BT_0701 – Putative ATPase/kinase, Bacteroides thetaiotaomicron

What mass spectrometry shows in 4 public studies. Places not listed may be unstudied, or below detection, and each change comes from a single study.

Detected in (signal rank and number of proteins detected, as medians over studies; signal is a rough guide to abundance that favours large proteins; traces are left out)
• cultured cells (Bacteroides thetaiotaomicron with Agathobacter rectalis) [rank 400 of 2000 (1 study)]
• cultured cells [rank 400 of 1900 (4 studies, 97 to 650)]

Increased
• egg-white protein vs glucose as sole carbon source [Bacteroides thetaiotaomicron VPI-5482 cultures in minimal medium]: 2.1x (n=3)
• mucin vs glucose as sole carbon source [Bacteroides thetaiotaomicron VPI-5482 cultures in minimal medium]: 2.9x (n=3)
• soy protein vs glucose as sole carbon source [Bacteroides thetaiotaomicron VPI-5482 cultures in minimal medium]: 1.8x (n=3)
• ppGpp0 in rokA deletion vs rokA deletion alone [whole cells of Bacteroides thetaiotaomicron VPI-5482]: 1.6x (n=5)

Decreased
• BT1221 (G6PDH) deletion vs wild type [whole cells of Bacteroides thetaiotaomicron VPI-5482]: 1.6x (n=6)